Proteins of horse cheek-tooth dental pulp [1-439 of 878]

Dental pulp is the soft, vascularised connective tissue in the centre of a tooth. It holds fibroblasts, odontoblasts, nerves and blood vessels. Here, pulp was dissected from cheek teeth extracted from mature adult, old and diseased horses, extracted with guanidine hydrochloride without decalcification, and profiled by label-free LC-MS/MS. All groups are pooled to give an overall picture of the tissue.

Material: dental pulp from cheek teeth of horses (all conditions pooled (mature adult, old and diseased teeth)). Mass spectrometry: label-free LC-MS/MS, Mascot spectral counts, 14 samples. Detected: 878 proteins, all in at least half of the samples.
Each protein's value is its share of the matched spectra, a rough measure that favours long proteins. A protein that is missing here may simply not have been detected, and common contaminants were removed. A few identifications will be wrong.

symbol	description	amount (ppm)
ALB	Albumin	61000
VIM	Vimentin	34000
ACTB	Actin beta	32000
FLNA	Filamin A	21000
HBB	Hemoglobin subunit beta	21000
COL6A3	Collagen type VI alpha 3 chain	18000
TF	Serotransferrin	17000
MYH9	Myosin heavy chain 9	16000
FN1	Fibronectin	13000
FBN1	Fibrillin 1	13000
AHNAK	AHNAK nucleoprotein	13000
HBA	Hemoglobin, alpha 1	12000
TNC	Tenascin C	12000
H9GZT5	Ig-like domain-containing protein	12000
TUBB	Tubulin beta chain	9800
FLNB	Filamin B	9300
PKM	Pyruvate kinase	9100
H4C13	Histone H4	9100
ENO1	phosphopyruvate hydratase	8200
VCAN	Versican	7800
LMNA	Lamin A/C	7500
TPM1	Tropomyosin 1	7200
COL6A1	Collagen type VI alpha 1 chain	7000
ANXA2	Annexin	6800
LUM	Lumican	6700
ANXA1	Annexin	6600
OGN	Osteoglycin	6500
A0A3Q2HD35	Ig-like domain-containing protein	6400
HAPLN1	Hyaluronan and proteoglycan link protein 1	6100
COL1A1	Collagen type I alpha 1 chain	5900
LGALS1	Galectin	5800
H2BC7	Histone H2B	5600
ACTN4	Actinin alpha 4	5500
LOC100059091	Tubulin alpha chain	5500
GAPDH	Glyceraldehyde-3-phosphate dehydrogenase	5400
DCN	Decorin	5400
A1BG	Alpha-1-B glycoprotein	5300
MYH10	Myosin heavy chain 10	5300
COL6A2	Collagen type VI alpha 2 chain	5300
A2M	Alpha-2-macroglobulin	5100
HRG	Histidine rich glycoprotein	4800
PPIA	Peptidyl-prolyl cis-trans isomerase	4800
GSN	Gelsolin	4700
LOC100060505	Complement C3	4700
LOC100067869	Haptoglobin	4600
BGN	Biglycan	4500
SELENBP1	Methanethiol oxidase	4400
CLU	Clusterin	4300
FGB	Fibrinogen beta chain	4200
SPTAN1	Spectrin alpha, non-erythrocytic 1	4100
HSPB1	Heat shock protein beta-1	4000
ATP5F1B	ATP synthase subunit beta	4000
PLEC	Plectin	4000
ANXA5	Annexin	3900
HSPA5	78 kDa glucose-regulated protein	3900
HSPG2	Heparan sulfate proteoglycan 2	3800
ATP5F1A	ATP synthase subunit alpha	3700
A0A3Q2HMJ3	Ig-like domain-containing protein	3600
NES	Nestin	3500
IGHM	Ig-like domain-containing protein	3500
PDIA3	Protein disulfide-isomerase	3300
EZR	Ezrin	3300
ITIH2	Inter-alpha-trypsin inhibitor heavy chain 2	3200
FGA	Fibrinogen alpha chain	3200
PRDX1	Peroxiredoxin-1	3200
COL1A2	Collagen type I alpha 2 chain	3100
SPTBN1	Spectrin beta chain	3100
A0A3Q2GXU9	Ig-like domain-containing protein	3100
ANXA4	Annexin	3100
APOH	Beta-2-glycoprotein 1	2900
CFL1	Cofilin 1	2800
EEF1A1	Elongation factor 1-alpha 1	2800
MYL6	Myosin light chain 6	2800
H2AC16	Histone H2A	2700
HSPA1A	Heat shock 70kDa protein 1A	2700
PRX	Periaxin	2700
MDH2	Malate dehydrogenase	2600
EMILIN1	Elastin microfibril interfacer 1	2600
CP	Ceruloplasmin	2600
PGK1	Phosphoglycerate kinase	2600
WDR1	WD repeat domain 1	2500
VCL	Vinculin	2400
GC	Vitamin D-binding protein	2400
AHSG	Alpha-2-HS-glycoprotein	2400
VCP	Transitional endoplasmic reticulum ATPase	2400
TPI1	Triosephosphate isomerase	2400
DPYSL3	Dihydropyrimidinase like 3	2400
TLN1	Talin 1	2300
SERPINC1	Antithrombin-III	2300
DPYSL2	Dihydropyrimidinase like 2	2200
HSP90AA1	Heat shock protein 90 alpha family class A member 1	2200
FGG	Fibrinogen gamma chain	2200
ITIH1	Inter-alpha-trypsin inhibitor heavy chain 1	2200
PARK7	Parkinsonism associated deglycase	2100
A0A5F5PGW4	Ig-like domain-containing protein	2100
LMNB2	Lamin B2	2100
MPZ	Myelin protein P0	2100
P4HB	protein disulfide-isomerase	2000
HSPD1	60 kDa heat shock protein, mitochondrial	2000
PEBP1	Phosphatidylethanolamine binding protein 1	2000
SCIN	Scinderin	1900
COL12A1	Collagen type XII alpha 1 chain	1900
ANXA6	Annexin	1900
F2	Prothrombin	1800
LDHB	L-lactate dehydrogenase	1800
SERPINH1	Serpin H1	1800
HSPA8	Heat shock protein family A (Hsp70) member 8	1800
VDAC2	Voltage dependent anion channel 2	1800
PLG	Plasminogen	1800
ACTA2	Actin alpha 2, smooth muscle	1800
FBN2	Fibrillin 2	1700
PLS3	Plastin 3	1700
OLFML3	Olfactomedin like 3	1700
FETUB	Fetuin B	1700
MAP1B	Microtubule associated protein 1B	1700
TGFBI	Transforming growth factor beta induced	1600
ATP1A1	Sodium/potassium-transporting ATPase subunit alpha	1600
NPM1	Nucleophosmin	1600
CAP1	Adenylyl cyclase-associated protein	1600
DYNC1H1	Dynein cytoplasmic 1 heavy chain 1	1600
EEF2	Eukaryotic translation elongation factor 2	1600
ALDOC	Fructose-bisphosphate aldolase	1500
NCL	Nucleolin	1500
CLTC	Clathrin heavy chain	1500
TPM4	Tropomyosin 4	1500
FBLN1	Fibulin-1	1500
SOD3	Superoxide dismutase	1500
ALDOA	Fructose-bisphosphate aldolase	1500
CALD1	Caldesmon 1	1400
HADHA	enoyl-CoA hydratase	1400
MDH1	Malate dehydrogenase	1400
PCK2	phosphoenolpyruvate carboxykinase (GTP)	1400
PRELP	Proline and arginine rich end leucine rich repeat protein	1400
ANXA3	Annexin	1400
TKT	Transketolase	1400
HSP90B1	Heat shock protein 90 beta family member 1	1400
AMBP	Protein AMBP	1400
TUBB4B	Tubulin beta chain	1300
SLC4A1	Anion exchange protein	1300
AKR1B1	Aldo-keto reductase family 1 member B	1300
UCHL1	Ubiquitin carboxyl-terminal hydrolase	1300
SPI2	Alpha-1-antitrypsin	1300
CFH	Sushi domain-containing protein	1300
NEFL	Neurofilament light chain	1200
SND1	Staphylococcal nuclease domain-containing protein	1200
CFB	Complement C2	1200
PRDX2	Peroxiredoxin 2	1200
CALR	Calreticulin	1200
IQGAP1	IQ motif containing GTPase activating protein 1	1200
RPS3	Ribosomal protein S3	1200
HNRNPDL	Heteroous nuclear ribonucleoprotein D like	1200
ACAA2	Acetyl-CoA acyltransferase 2	1200
LRP1	LDL receptor related protein 1	1200
LOC100072612	Purine nucleoside phosphorylase	1200
SOD1	Superoxide dismutase	1200
MACROH2A2	MacroH2A.2 histone	1200
HNRNPK	Heterogeneous nuclear ribonucleoprotein K	1200
GSTP1	Glutathione S-transferase	1200
SORBS2	Sorbin and SH3 domain containing 2	1100
SERPINF1	Serpin family F member 1	1100
KCTD12	Potassium channel tetramerization domain containing 12	1100
A0A3Q2KPT6	RRM domain-containing protein	1100
ALDH2	Aldehyde dehydrogenase 2 family member	1100
MAP4	Microtubule-associated protein	1100
HSPE1	10 kDa heat shock protein, mitochondrial	1100
RACK1	Receptor for activated C kinase 1	1100
CAT	Catalase	1100
SEPTIN2	Septin	1100
ACO2	Aconitate hydratase, mitochondrial	1100
LMNB1	Lamin B1	1100
PFN1	Profilin	1100
COL14A1	Collagen type XIV alpha 1 chain	1100
FHL1	Four and a half LIM domains 1	1000
CCT6A	Chaperonin containing TCP1 subunit 6A	1000
TGM2	Transglutaminase 2	1000
ARHGDIA	Rho GDP dissociation inhibitor alpha	1000
LDHA	L-lactate dehydrogenase	1000
MSN	Moesin	1000
H9GZU8	Ig-like domain-containing protein	1000
VDAC1	Voltage dependent anion channel 1	1000
LAMC1	Laminin subunit gamma 1	980
PCOLCE	Procollagen C-endopeptidase enhancer	970
A0A3Q2GXZ7	Ig-like domain-containing protein	970
APRT	Adenine phosphoribosyltransferase	970
RPL13	60S ribosomal protein L13	960
RPS8	40S ribosomal protein S8	950
KNG1	Kininogen 1	940
FSCN1	Fascin actin-bundling protein 1	940
GDI2	Rab GDP dissociation inhibitor	940
RPN1	Dolichyl-diphosphooligosaccharide--protein glycosyltransferase subunit 1	930
HNRNPU	Heteroous nuclear ribonucleoprotein U	930
YWHAZ	Tyrosine 3-monooxygenase/tryptophan 5-monooxygenase activation protein zeta	920
THY1	Thy-1 cell surface antigen	920
PALLD	Palladin, cytoskeletal associated protein	910
HNRNPH1	Heteroous nuclear ribonucleoprotein H1	900
CCT5	T-complex protein 1 subunit epsilon	900
HSPA9	Stress-70 protein, mitochondrial	900
CRABP1	Cellular retinoic acid binding protein 1	900
ANK1	Ankyrin 1	900
TXNDC5	protein disulfide-isomerase	890
CCT3	T-complex protein 1 subunit gamma	890
ACTN1	Actinin alpha 1	890
H1-0	H1.0 linker histone	890
H1-4	H1.4 linker histone, cluster member	880
PDIA4	protein disulfide-isomerase	870
TPM3	Tropomyosin 3	870
CKAP4	Cytoskeleton associated protein 4	860
NASP	Aldo-keto reductase family 1 member A1	860
SEPTIN11	Septin	850
ALDH9A1	Aldehyde dehydrogenase 9 family member A1	850
STIP1	Stress induced phosphoprotein 1	840
RAP1B	RAP1B, member of RAS onco family	830
A0A5F5Q393	Ig-like domain-containing protein	830
LOC100061761	Glutathione transferase	820
RPS2	40S ribosomal protein S2	820
DPT	Dermatopontin	820
RPL6	60S ribosomal protein L6	820
SMC1A	Structural maintenance of chromosomes protein	820
HNRNPA2B1	Heterogeneous nuclear ribonucleoproteins A2/B1	810
CCT8	T-complex protein 1 subunit theta	810
DSTN	Destrin, actin depolymerizing factor	810
COL3A1	Collagen type III alpha 1 chain	810
TCP1	T-complex protein 1 subunit alpha	800
ATP13A2	ATPase cation transporting 13A2	800
MACROH2A1	MacroH2A.1 histone	800
ST13	Hsc70-interacting protein-like protein	790
MTHFD1	C-1-tetrahydrofolate synthase, cytoplasmic	790
RPL24	Ribosomal protein L24	790
CANX	Calnexin	790
ADH5	S-(hydroxymethyl)glutathione dehydrogenase	780
TPM2	Tropomyosin 2	780
GNB2	G protein subunit beta 2	780
EPB41L2	Erythrocyte membrane protein band 4.1 like 2	780
CORO1C	Coronin	770
PRDX6	Peroxiredoxin-6	770
ACTR3	Actin related protein 3	770
SRSF1	Serine/arginine-rich splicing factor 1	760
LOC100059239	C4a anaphylatoxin	760
SYNM	Synemin	750
PC	Pyruvate carboxylase	750
BLVRB	Biliverdin reductase B	750
S100A1	Protein S100	750
C4BPA	Complement component 4 binding protein alpha	730
PDHB	Pyruvate dehydrogenase E1 component subunit beta	730
HPX	Hemopexin	730
CLEC3B	C-type lectin domain family 3 member B	730
RRBP1	Ribosome binding protein 1	720
A0A3Q2HRV7	Profilin	720
RPL7A	60S ribosomal protein L7a	710
MIF	Macrophage migration inhibitory factor	710
NEFH	Neurofilament heavy chain	710
PHB1	Prohibitin	710
OLFML1	Olfactomedin like 1	700
VDAC3	Voltage dependent anion channel 3	700
RPS4X	40S ribosomal protein S4	690
EEF1B2	Elongation factor 1-beta	690
RBMX	RNA binding motif protein X-linked	690
ATIC	Bifunctional purine biosynthesis protein ATIC	690
VWF	von Willebrand factor	680
HNRNPM	Heteroous nuclear ribonucleoprotein M	680
QDPR	Quinoid dihydropteridine reductase	680
ENG	Adenylate kinase isoenzyme 1	670
SFPQ	Splicing factor proline and glutamine rich	670
ACTR2	Actin related protein 2	670
STOM	Stomatin	670
RPL12	60S ribosomal protein L12	670
PA2G4	Proliferation-associated 2G4	670
PPM1J	Protein phosphatase, Mg2+/Mn2+ dependent 1J	660
RPL4	60S ribosomal protein L4	650
DDX17	RNA helicase	650
CCT4	T-complex protein 1 subunit delta	650
SCRN1	Secernin 1	650
APOD	Apolipoprotein D	650
FBLN2	Fibulin 2	650
RPS6	40S ribosomal protein S6	640
PCBP2	Poly(rC) binding protein 2	640
HNRNPR	Heteroous nuclear ribonucleoprotein R	640
PDLIM7	PDZ and LIM domain 7	630
CCT2	T-complex protein 1 subunit beta	630
JCHAIN	Joining chain of multimeric IgA and IgM	620
FAM171B	Family with sequence similarity 171 member B	620
H9GZV1	Ig-like domain-containing protein	620
RPS11	40S ribosomal protein S11	620
CCT7	60 kDa heat shock protein, mitochondrial	620
PDIA6	Protein disulfide-isomerase A6	620
HK1	hexokinase	620
RPS16	Ribosomal protein S16	610
CFI	Complement factor I	610
EEF1D	Eukaryotic translation elongation factor 1 delta	610
DDAH2	dimethylargininase	610
RBM12	RNA binding motif protein 12	600
CLTA	Clathrin light chain	600
GLOD4	Glyoxalase domain containing 4	600
POSTN	Periostin	590
RPL14	60S ribosomal protein L14	590
NEFM	Neurofilament medium chain	590
RPL10	Ribosomal protein L10	590
PRDX5	Peroxiredoxin-5	590
GLUD1	glutamate dehydrogenase	580
VTN	Vitronectin	580
F13A1	Coagulation factor XIII A chain	570
SIDT2	Transgelin	570
ATP5F1C	ATP synthase subunit gamma	570
MYH11	Myosin heavy chain 11	570
UBA1	E1 ubiquitin-activating enzyme	560
HSP90AB1	Heat shock protein 90 alpha family class B member 1	560
RPL23	60S ribosomal protein L23	560
ACAT1	Acetyl-CoA acetyltransferase 1	550
CAVIN1	Caveolae associated protein 1	550
RPL28	60S ribosomal protein L28	550
CAPZB	F-actin-capping protein subunit beta	550
AFM	Afamin	550
CPNE3	Copine 3	540
NME2	Nucleoside diphosphate kinase	540
SDHA	Succinate dehydrogenase [ubiquinone] flavoprotein subunit, mitochondrial	540
RPL18	Ribosomal protein L18	530
YWHAB	Tyrosine 3-monooxygenase/tryptophan 5-monooxygenase activation protein beta	530
PGAM1	Phosphoglycerate mutase	530
ERP29	Endoplasmic reticulum resident protein 29	530
YWHAE	Tyrosine 3-monooxygenase/tryptophan 5-monooxygenase activation protein epsilon	520
HEBP1	Heme binding protein 1	520
SPTA1	Spectrin alpha, erythrocytic 1	520
IMMT	MICOS complex subunit MIC60	520
EFEMP2	EGF containing fibulin extracellular matrix protein 2	520
RAB7A	RAB7A, member RAS onco family	510
PSMC2	Proteasome 26S subunit, ATPase 2	510
PAFAH1B1	Platelet-activating factor acetylhydrolase IB subunit alpha	510
GOT2	Aspartate aminotransferase	510
RPL3	Ribosomal protein L3	510
ARPC4	Actin-related protein 2/3 complex subunit 4	510
G6PD	Glucose-6-phosphate 1-dehydrogenase	510
ASPH	Aspartate beta-hydroxylase	510
SEPTIN7	Septin	500
GNAI2	G protein subunit alpha i2	500
HNRNPH3	Heteroous nuclear ribonucleoprotein H3	500
CNN2	Calponin	500
RPS14	Ribosomal protein S14	500
YWHAG	Tyrosine 3-monooxygenase/tryptophan 5-monooxygenase activation protein gamma	500
PRPH	Peripherin	500
ITIH4	Inter-alpha-trypsin inhibitor heavy chain 4	500
INHCA	Transferrin	490
RPL15	Ribosomal protein L15	490
HNRNPA3	Heteroous nuclear ribonucleoprotein A3	490
PSMC3	Proteasome 26S subunit, ATPase 3	490
CFD	Complement factor D	490
CRYZ	Crystallin zeta	490
LOC100055584	Ribosomal protein L23/L25 N-terminal domain-containing protein	490
ARPC3	Actin-related protein 2/3 complex subunit 3	480
PEPD	Peptidase D	480
PARP1	Poly [ADP-ribose] polymerase	480
PGD	6-phosphogluconate dehydrogenase, decarboxylating	470
EFEMP1	EGF containing fibulin extracellular matrix protein 1	470
A0A3Q2HX48	Prohibitin	470
YWHAQ	14-3-3 protein theta	470
TUFM	Elongation factor Tu	460
LASP1	LIM and SH3 protein 1	460
CYCS	Cytochrome c	460
H1-10	H1.10 linker histone	460
ECHS1	Enoyl-CoA hydratase, short chain 1	460
DLAT	Acetyltransferase component of pyruvate dehydrogenase complex	460
LOC100050992	Carboxylic ester hydrolase	450
PDHA1	Pyruvate dehydrogenase E1 component subunit alpha	450
ECM1	Extracellular matrix protein 1	450
F6SXQ9	Cell division control protein 42 homolog	450
MECP2	Methyl-CpG-binding protein 2	450
SEPTIN9	Septin 9	450
CORO1B	Coronin	450
CA2	Carbonic anhydrase	440
LAMB2	Laminin subunit beta 2	440
SERPINB9	Serpin family B member 9	440
ESD	S-formylglutathione hydrolase	440
SUB1	Activated RNA polymerase II transcriptional coactivator p15	440
RPL8	60S ribosomal protein L8	430
VAT1	Vesicle amine transport 1	430
HP1BP3	Heterochromatin protein 1 binding protein 3	430
CTSD	Cathepsin D	430
RAC1	Rac family small GTPase 1	430
RPL11	60S ribosomal protein L11	430
CFL2	Cofilin 2	430
TAGLN2	Transgelin	420
PTX3	Pentraxin family member	420
GAREM2	GRB2 associated regulator of MAPK1 subtype 2	420
RAN	GTP-binding nuclear protein Ran	420
RPS3A	40S ribosomal protein S3a	420
RPL5	Ribosomal protein L5	410
RPS7	40S ribosomal protein S7	410
GNB1	G protein subunit beta 1	410
PCMT1	Protein-L-isoaspartate O-methyltransferase	410
RPS28	40S ribosomal protein S28	410
EIF4A2	ATP-dependent RNA helicase	410
EPRS1	Glutamyl-prolyl-tRNA synthetase 1	400
CNDP1	Carnosine dipeptidase 1	400
ENO2	phosphopyruvate hydratase	400
SRSF2	RRM domain-containing protein	400
ATP6V1B2	Vacuolar proton pump subunit B	400
RPLP2	60S acidic ribosomal protein P2	400
SNRPB	Small nuclear ribonucleoprotein-associated protein	390
HNRNPUL2	Heterogeneous nuclear ribonucleoprotein U like 2	390
CA1	Carbonic anhydrase	390
HNRNPC	RRM domain-containing protein	390
CLIC1	Chloride intracellular channel protein	380
TXNDC17	Thioredoxin domain-containing protein 17	380
DCTN1	Dynactin subunit 1	380
LAP3	Cytosol aminopeptidase	380
GDA	Guanine deaminase	380
CHMP4B	Charged multivesicular body protein 4B	380
ANXA11	Annexin	380
AHCY	Adenosylhomocysteinase	380
SLC25A5	ADP/ATP translocase	380
LOC100059285	Tubulin alpha chain	380
RPS9	40S ribosomal protein S9	370
NUMA1	Nuclear mitotic apparatus protein 1	370
SUCLG1	Succinate--CoA ligase	370
RPL19	Ribosomal protein L19	370
CAVIN3	Caveolae associated protein 3	360
ACTR1A	Actin related protein 1A	360
SNRPD3	Small nuclear ribonucleoprotein Sm D3	350
CAPN1	Calpain 1	350
EEF1G	Elongation factor 1-gamma	350
ITGA1	Integrin subunit alpha 1	350
NID2	Nidogen 2	350
CSRP2	Cysteine and glycine rich protein 2	350
GDI1	Rab GDP dissociation inhibitor	350
RPL27	60S ribosomal protein L27	350
ALDH1L1	10-formyltetrahydrofolate dehydrogenase	350
ATP5PD	ATP synthase subunit d, mitochondrial	350
PSMA6	Proteasome subunit alpha type	350
S100A13	S100 calcium binding protein A13	350
ARCN1	Coatomer subunit delta	340
RPL38	60S ribosomal protein L38	340
ITGB1	Integrin beta	340
RPL7	Ribosomal protein L7	340
RPL18A	60S ribosomal protein L18a	330
A0A3Q2H1Y2	FUS RNA binding protein	330
LOC100065392	S-methyl-5'-thioadenosine phosphorylase	330
LAMA5	Laminin subunit alpha 5	330
UBE2N	Ubiquitin conjugating enzyme E2 N	330
ALDH6A1	Aldehyde dehydrogenase 6 family member A1	330
LOC100053273	40S ribosomal protein SA C-terminal domain-containing protein	330

The top of the list mixes blood proteins (albumin, haemoglobin, serotransferrin, haptoglobin, fibrinogen) with cytoskeletal proteins such as vimentin, actin and filamin A. Pulp is richly vascularised, so some of the blood proteins probably come from blood in the tissue. The extracellular matrix is well represented, with collagen VI chains, fibrillin 1, fibronectin, tenascin C, versican, hyaluronan link protein 1 and small leucine-rich proteoglycans (lumican, decorin, osteoglycin, biglycan), which fits a loose, hydrated connective tissue.